# Irc, GH11385p, Drosophila melanogaster [Q9VEP8]

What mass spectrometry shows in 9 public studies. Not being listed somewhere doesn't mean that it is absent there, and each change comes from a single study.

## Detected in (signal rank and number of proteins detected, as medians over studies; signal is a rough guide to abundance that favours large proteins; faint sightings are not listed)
* prepupa; no. 390 of 6900 (1 study)
* larva; no. 1300 of 5100 (2 studies, 580 to 2000)
* head; no. 3200 of 5800 (2 studies, 2300 to 4100)
* testis; no. 3300 of 5700 (1 study)
* S2R+ cells; no. 2900 of 4200 (1 study)

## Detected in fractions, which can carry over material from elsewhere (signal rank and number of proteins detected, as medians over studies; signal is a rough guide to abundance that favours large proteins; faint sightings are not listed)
* S2 cells, lipid droplets; no. 960 of 4100 (1 study)

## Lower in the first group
* POLγ exonuclease-deficient mtDNA mutator vs tamas wild-type control — fat body of third instar Drosophila melanogaster larvae — 2.4-fold (n=4)
* heterozygous dilp1 mutation vs mtDNA mutator alone — whole third instar Drosophila melanogaster larvae — 1.5-fold (n=4)
* Fl(2)d knockdown vs lacZ control knockdown — Drosophila S2R+ cells — 2.8-fold (n=4)
* Virilizer knockdown vs lacZ control knockdown — Drosophila S2R+ cells — 4-fold (n=4)

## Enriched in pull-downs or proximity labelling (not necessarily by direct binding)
* Golgi Mgat2-TurboID vs cytosolic V5-TurboID labeling — NeutrAvidin pull-downs of biotinylated proteins from fat body of Drosophila melanogaster larvae 6 h after wing imaginal disc ablation — 29-fold (n=3)
* ER BirA*G3-ER vs cytosolic V5-TurboID labeling — NeutrAvidin pull-downs of biotinylated proteins from fat body of Drosophila melanogaster larvae 6 h after wing imaginal disc ablation — 260-fold (n=3)
* Golgi Mgat2-TurboID vs cytosolic V5-TurboID labeling — NeutrAvidin pull-downs of biotinylated proteins from fat body of Drosophila melanogaster larvae 0 h after wing imaginal disc ablation — 4.7-fold (n=3)
* ER BirA*G3-ER vs cytosolic V5-TurboID labeling — NeutrAvidin pull-downs of biotinylated proteins from fat body of Drosophila melanogaster larvae 0 h after wing imaginal disc ablation — 7.3-fold (n=3); this study has 3 more such comparisons
* Golgi Mgat2-TurboID vs lacZ control without TurboID — biotinylated proteins pulled down from larval hemolymph of Drosophila melanogaster expressing a biotin ligase in the fat body — 82-fold (n=3)
* Golgi Mgat2-TurboID vs cytosolic V5-TurboID — biotinylated proteins pulled down from larval hemolymph of Drosophila melanogaster expressing a biotin ligase in the fat body — 370-fold (n=3)
* ER BirA*G3-ER vs lacZ control without TurboID — biotinylated proteins pulled down from larval hemolymph of Drosophila melanogaster expressing a biotin ligase in the fat body — 49-fold (n=3)

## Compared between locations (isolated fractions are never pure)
* jump muscle vs flight muscle — Drosophila melanogaster — 2.9-fold lower (n=2)